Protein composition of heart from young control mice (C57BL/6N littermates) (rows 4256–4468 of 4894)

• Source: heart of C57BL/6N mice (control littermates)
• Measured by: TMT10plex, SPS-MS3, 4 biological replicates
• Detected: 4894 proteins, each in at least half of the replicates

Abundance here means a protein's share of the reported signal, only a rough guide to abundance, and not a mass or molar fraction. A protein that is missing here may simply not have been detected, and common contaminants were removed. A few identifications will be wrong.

gene	accession	description	abundance (ppm)
Hectd4	E9Q2E4	HECT domain E3 ubiquitin protein ligase 4	5.2
Lrrc20	Q8CI70	Leucine-rich repeat-containing protein 20	5.2
Tab3	Q571K4	TGF-beta-activated kinase 1 and MAP3K7-binding protein 3	5.2
Aqr	Q8CFQ3	RNA helicase aquarius	5.2
Fsaf1	Q8CIL4	40S small subunit processome assembly factor 1	5.2
Fbxw8	Q8BIA4	F-box/WD repeat-containing protein 8	5.2
Mettl17	Q3U2U7	Ribosome assembly protein METTL17, mitochondrial	5.2
Ddx56	Q9D0R4	Probable ATP-dependent RNA helicase DDX56	5.1
Srpk1	O70551	SRSF protein kinase 1	5.1
Dmpk	P54265	Myotonin-protein kinase	5.1
Zfp37	P17141	Zinc finger protein 37	5.1
Arih2	Q9Z1K6	E3 ubiquitin-protein ligase ARIH2	5.1
Shb	Q6PD21	SH2 domain-containing adapter protein B	5.1
Wdr74	Q8VCG3	WD repeat-containing protein 74	5.1
Cdk4	P30285	Cyclin-dependent kinase 4	5.1
Trp53i11	Q4QQM4	Tumor protein p53-inducible protein 11	5.1
Igfbp5	Q07079	Insulin-like growth factor-binding protein 5	5.1
Ston1	Q8CDJ8	Stonin-1	5.1
Dlgap5	Q8K4R9	Disks large-associated protein 5	5.1
Dmbt1	Q60997	Scavenger receptor cysteine-rich domain-containing protein DMBT1	5.1
Kmt2b	O08550	Histone-lysine N-methyltransferase 2B	5
Sesn1	P58006	Sestrin-1	5
Gnpat	P98192	Dihydroxyacetone phosphate acyltransferase	5
Cog8	Q9JJA2	Conserved oligomeric Golgi complex subunit 8	5
Kdr	P35918	Vascular endothelial growth factor receptor 2	5
Nelfb	Q8C4Y3	Negative elongation factor B	5
Orm1/Orm2	Q60590	Alpha-1-acid glycoprotein 1	5
Mafk	Q61827	Transcription factor MafK	5
Birc2	Q62210	Baculoviral IAP repeat-containing protein 2	5
Tasor2	Q5DTT3	Protein TASOR 2	5
Naa38	Q9D2U5	N-alpha-acetyltransferase 38, NatC auxiliary subunit	5
Wdr18	Q4VBE8	WD repeat-containing protein 18	4.9
Rps6ka4	Q9Z2B9	Ribosomal protein S6 kinase alpha-4	4.9
Rragc	Q99K70	Ras-related GTP-binding protein C	4.9
Adam17	Q9Z0F8	Disintegrin and metalloproteinase domain-containing protein 17	4.9
Zfp358	E9Q8M1	Zinc finger protein 358	4.9
Ankrd11	E9Q4F7	Ankyrin repeat domain-containing protein 11	4.9
Ubn1	Q4G0F8	Ubinuclein-1	4.9
Pbx2/Pbx1	O35984	Pre-B-cell leukemia transcription factor 2	4.9
Atxn1l	P0C7T6	Ataxin-1-like	4.9
Sun1	Q9D666	SUN domain-containing protein 1	4.9
Ago3	Q8CJF9	Protein argonaute-3	4.9
Ythdc2	B2RR83	3'-5' RNA helicase YTHDC2	4.8
Cfap36	Q8C6E0	Cilia- and flagella-associated protein 36	4.8
Zbtb14	Q08376	Zinc finger and BTB domain-containing protein 14	4.8
Tmed1	Q3V009	Transmembrane emp24 domain-containing protein 1	4.8
Gnaq	P21279	Guanine nucleotide-binding protein G(q) subunit alpha	4.8
Apba3	O88888	Amyloid-beta A4 precursor protein-binding family A member 3	4.8
Gata6	Q61169	Transcription factor GATA-6	4.8
Rac2	Q05144	Ras-related C3 botulinum toxin substrate 2	4.8
Slc35e1	Q8CD26	Solute carrier family 35 member E1	4.8
Cntrob	Q8CB62	Centrobin	4.8
Lamtor5	Q9D1L9	Ragulator complex protein LAMTOR5	4.7
Camlg	P49070	Guided entry of tail-anchored proteins factor CAMLG	4.7
Pstpip1	P97814	Proline-serine-threonine phosphatase-interacting protein 1	4.7
Hif1an	Q8BLR9	Hypoxia-inducible factor 1-alpha inhibitor	4.7
Kalrn	A2CG49	Kalirin	4.7
Rem1	O35929	GTP-binding protein REM 1	4.7
Ptpn9	O35239	Tyrosine-protein phosphatase non-receptor type 9	4.7
Garre1	Q8C5X1	Granule associated Rac and RHOG effector 1	4.7
Sgsh	Q9EQ08	Heparan N-sulfatase	4.7
Nup188	Q6ZQH8	Nucleoporin NUP188	4.7
Pip5k1a	P70182	Phosphatidylinositol 4-phosphate 5-kinase type-1 alpha	4.7
Eif2s3y	Q9Z0N2	Eukaryotic translation initiation factor 2 subunit 3, Y-linked	4.7
Abhd16a	Q9Z1Q2	Phosphatidylserine lipase ABHD16A	4.7
Arl14ep	Q8BIX3	ARL14 effector protein	4.7
Chmp4c	Q9D7F7	Charged multivesicular body protein 4c	4.7
Myd88	P22366	Myeloid differentiation primary response protein MyD88	4.7
Podn	Q7TQ62	Podocan	4.7
Xiap	Q60989	E3 ubiquitin-protein ligase XIAP	4.7
Rrm1	P07742	Ribonucleoside-diphosphate reductase large subunit	4.7
Wdr46	Q9Z0H1	WD repeat-containing protein 46	4.7
Fastkd2	Q922E6	FAST kinase domain-containing protein 2, mitochondrial	4.7
Tmem87a	Q8BXN9	Transmembrane protein 87A	4.7
Rtf2	Q99K95	Replication termination factor 2	4.6
Cog5	Q8C0L8	Conserved oligomeric Golgi complex subunit 5	4.6
Lrch1	P62046	Leucine-rich repeat and calponin homology domain-containing protein 1	4.6
Otulin	Q3UCV8	Ubiquitin thioesterase otulin	4.6
Slc9a6	A1L3P4	Sodium/hydrogen exchanger 6	4.6
Gna11	P21278	Guanine nucleotide-binding protein subunit alpha-11	4.6
Bcor	Q8CGN4	BCL-6 corepressor	4.6
Znf609	Q8BZ47	Zinc finger protein 609	4.6
Borcs6	Q9D6W8	BLOC-1-related complex subunit 6	4.6
Rlim	Q9WTV7	E3 ubiquitin-protein ligase RLIM	4.6
Nom1	Q3UFM5	Nucleolar MIF4G domain-containing protein 1	4.6
Leng1	Q9DB98	Leukocyte receptor cluster member 1 homolog	4.6
Ttc32	Q9DAC7	Tetratricopeptide repeat protein 32	4.6
Ucp3	P56501	Putative mitochondrial transporter UCP3	4.6
Ankrd39	Q9D2X0	Ankyrin repeat domain-containing protein 39	4.5
Ppp1cc	P63087	Serine/threonine-protein phosphatase PP1-gamma catalytic subunit	4.5
Fiz1	Q9WTJ4	Flt3-interacting zinc finger protein 1	4.5
Ets1	P27577	Protein C-ets-1	4.5
Narf	Q9CYQ7	Nuclear prelamin A recognition factor	4.5
Odf2	A3KGV1	Outer dense fiber protein 2	4.5
Dcaf7	P61963	DDB1- and CUL4-associated factor 7	4.5
Ints7	Q7TQK1	Integrator complex subunit 7	4.5
Rgs12	Q8CGE9	Regulator of G-protein signaling 12	4.5
Mettl16	Q9CQG2	RNA N(6)-adenosine-methyltransferase METTL16	4.5
Slc39a10	Q6P5F6	Zinc transporter ZIP10	4.5
Rab8b	P61028	Ras-related protein Rab-8B	4.5
Senp3	Q9EP97	Sentrin-specific protease 3	4.4
Ddc	O88533	Aromatic-L-amino-acid decarboxylase	4.4
Ap3s1	Q9DCR2	AP-3 complex subunit sigma-1	4.4
Reep3	Q99KK1	Receptor expression-enhancing protein 3	4.4
Ubtd2	Q6PGH0	Ubiquitin domain-containing protein 2	4.4
Comtd1	Q8BIG7	Catechol O-methyltransferase domain-containing protein 1	4.4
Egflam	Q4VBE4	Pikachurin	4.4
Tor2a	Q8R1J9	Torsin-2A	4.4
Polr2h	Q923G2	DNA-directed RNA polymerases I, II, and III subunit RPABC3	4.4
Dclk1	Q9JLM8	Serine/threonine-protein kinase DCLK1	4.4
Kidins220	A0A1Y7VMH7	Kinase D-interacting substrate of 220 kDa	4.4
Zmynd11	Q8R5C8	Zinc finger MYND domain-containing protein 11	4.4
Lama3	Q61789	Laminin subunit alpha-3	4.4
Phc1	Q64028	Polyhomeotic-like protein 1	4.3
Steap3	Q8CI59	Metalloreductase STEAP3	4.3
Riok1	Q922Q2	Serine/threonine-protein kinase RIO1	4.3
Bcl11b	Q99PV8	B-cell lymphoma/leukemia 11B	4.3
Pip4k2a	O70172	Phosphatidylinositol 5-phosphate 4-kinase type-2 alpha	4.3
Pld3	O35405	5'-3' exonuclease PLD3	4.3
Klf13	Q9JJZ6	Krueppel-like factor 13	4.3
Setd1b	Q8CFT2	Histone-lysine N-methyltransferase SETD1B	4.3
Helb	Q6NVF4	DNA helicase B	4.3
Proser1	Q5PRE5	Proline and serine-rich protein 1	4.3
Fbxo6	Q9QZN4	F-box only protein 6	4.3
Mxra7	Q9CZH7	Matrix-remodeling-associated protein 7	4.3
Tbc1d22a	Q8R5A6	TBC1 domain family member 22A	4.3
Dennd1b	Q3U1T9	DENN domain-containing protein 1B	4.3
Ubxn2a	Q99KJ0	UBX domain-containing protein 2A	4.3
Mrgbp	Q9DAT2	MRG/MORF4L-binding protein	4.3
Chd6	A3KFM7	Chromodomain-helicase-DNA-binding protein 6	4.3
Corin	Q9Z319	Atrial natriuretic peptide-converting enzyme	4.2
Wtip	Q7TQJ8	Wilms tumor protein 1-interacting protein	4.2
Ear2	P97425	Eosinophil cationic protein 2	4.2
Htra1	Q9R118	Serine protease HTRA1	4.2
Kmt2a	P55200	Histone-lysine N-methyltransferase 2A	4.2
Nagpa	Q8BJ48	N-acetylglucosamine-1-phosphodiester alpha-N-acetylglucosaminidase	4.2
Pitpnm2	Q6ZPQ6	Membrane-associated phosphatidylinositol transfer protein 2	4.2
Tor1b	Q9ER41	Torsin-1B	4.2
Mcmbp	Q8R3C0	Mini-chromosome maintenance complex-binding protein	4.2
C2cd5	Q7TPS5	C2 domain-containing protein 5	4.2
Gon4l	Q9DB00	GON-4-like protein	4.2
Cip2a	Q8BWY9	Protein CIP2A	4.1
Phf14	Q9D4H9	PHD finger protein 14	4.1
Agap3	Q8VHH5	Arf-GAP with GTPase, ANK repeat and PH domain-containing protein 3	4.1
Exosc1	Q9DAA6	Exosome complex component CSL4	4.1
Bap1	Q99PU7	Ubiquitin carboxyl-terminal hydrolase BAP1	4.1
Prkce	P16054	Protein kinase C epsilon type	4.1
Zfx	P17012	Zinc finger X-chromosomal protein	4.1
Q9CWB7	Q9CWB7	Glutaredoxin-like protein C5orf63 homolog	4.1
Ralgps2	Q9ERD6	Ras-specific guanine nucleotide-releasing factor RalGPS2	4.1
Shoc2	O88520	Leucine-rich repeat protein SHOC-2	4.1
Rap2b/Rap2a	P61226	Ras-related protein Rap-2b	4.1
C1s1/C1s2	Q8CG14	Complement C1s-1 subcomponent	4.1
Rsl24d1	Q99L28	Probable ribosome biogenesis protein RLP24	4.1
Itgb5	O70309	Integrin beta-5	4.1
Ddrgk1	Q80WW9	DDRGK domain-containing protein 1	4.1
Uimc1	Q5U5Q9	BRCA1-A complex subunit RAP80	4.1
Mea1	Q64327	Male-enhanced antigen 1	4.1
Apbb1ip	Q8R5A3	Amyloid beta A4 precursor protein-binding family B member 1-interacting protein	4.1
Msantd2	Q6NZR2	Myb/SANT-like DNA-binding domain-containing protein 2	4.1
Mrm2	Q9CPY0	rRNA methyltransferase 2, mitochondrial	4
Meox2	P32443	Homeobox protein MOX-2	4
Ankrd50	A6H6J9	Ankyrin repeat domain 50	4
Mterf1a/Mterf1b	Q8CHZ9	Transcription termination factor 1a, mitochondrial	4
Slc25a51	Q5HZI9	Mitochondrial nicotinamide adenine dinucleotide transporter SLC25A51	4
Chd1l	Q9CXF7	Chromodomain-helicase-DNA-binding protein 1-like	4
Pex16	Q91XC9	Peroxisomal membrane protein PEX16	4
Gimap8	Q75N62	GTPase IMAP family member 8	4
Ptprg	Q05909	Receptor-type tyrosine-protein phosphatase gamma	4
F13b	Q07968	Coagulation factor XIII B chain	4
Slc2a3	P32037	Solute carrier family 2, facilitated glucose transporter member 3	4
Man2c1	Q91W89	Alpha-mannosidase 2C1	4
Ndnf	Q8C119	Protein NDNF	4
Usp48	Q3V0C5	Ubiquitin carboxyl-terminal hydrolase 48	4
Gon7	P0C8B4	EKC/KEOPS complex subunit GON7	3.9
Card19	Q9D1I2	Caspase recruitment domain-containing protein 19	3.9
Efemp2	Q9WVJ9	EGF-containing fibulin-like extracellular matrix protein 2	3.9
Adck1	Q9D0L4	AarF domain-containing protein kinase 1	3.9
Lox	P28301	Protein-lysine 6-oxidase	3.9
Rpia	P47968	Ribose-5-phosphate isomerase	3.9
Rbm15b	Q6PHZ5	Putative RNA-binding protein 15B	3.9
Tanc2	A2A690	Protein TANC2	3.9
Polr3d	Q91WD1	DNA-directed RNA polymerase III subunit RPC4	3.9
Qtrt1	Q9JMA2	Queuine tRNA-ribosyltransferase catalytic subunit 1	3.9
Isg20l2	Q3U1G5	Interferon-stimulated 20 kDa exonuclease-like 2	3.9
Yipf6	Q8BR70	Protein YIPF6	3.9
Neurl2	Q9D0S4	Neuralized-like protein 2	3.9
Cdc42ep3	Q9CQC5	Cdc42 effector protein 3	3.9
Cstf1	Q99LC2	Cleavage stimulation factor subunit 1	3.9
Ccdc117	Q6PB51	Coiled-coil domain-containing protein 117	3.9
Cnot10	Q8BH15	CCR4-NOT transcription complex subunit 10	3.9
Mgrn1	Q9D074	E3 ubiquitin-protein ligase MGRN1	3.9
Abi3	Q8BYZ1	ABI gene family member 3	3.9
Pola1	P33609	DNA polymerase alpha catalytic subunit	3.9
Cdc42ep5	Q9Z0X0	Cdc42 effector protein 5	3.9
Islr	Q6GU68	Immunoglobulin superfamily containing leucine-rich repeat protein	3.9
Dock2	Q8C3J5	Dedicator of cytokinesis protein 2	3.9
Mical2	Q8BML1	[F-actin]-monooxygenase MICAL2	3.9
Satb1	Q60611	DNA-binding protein SATB1	3.9
Itga2	Q62469	Integrin alpha-2	3.9
Ppp1r37	Q8BKR5	Protein phosphatase 1 regulatory subunit 37	3.9
Hmg20b	Q9Z104	SWI/SNF-related matrix-associated actin-dependent regulator of chromatin subfamily E member 1-related	3.9
Rufy2	Q8R4C2	RUN and FYVE domain-containing protein 2	3.8
C4bpa	P08607	C4b-binding protein	3.8
Ncapd2	Q8K2Z4	Condensin complex subunit 1	3.8
Cmc1	Q9CPZ8	COX assembly mitochondrial protein homolog	3.8
Dnajc16	Q80TN4	DnaJ homolog subfamily C member 16	3.8
Fam76a	Q922G2	Protein FAM76A	3.8
Gp1ba	O35930	Platelet glycoprotein Ib alpha chain	3.8
Rnpc3	Q3UZ01	RNA-binding region-containing protein 3	3.8
Notch1	Q01705	Neurogenic locus notch homolog protein 1	3.8
Tie1	Q06806	Tyrosine-protein kinase receptor Tie-1	3.8
Nsd2	Q8BVE8	Histone-lysine N-methyltransferase NSD2	3.8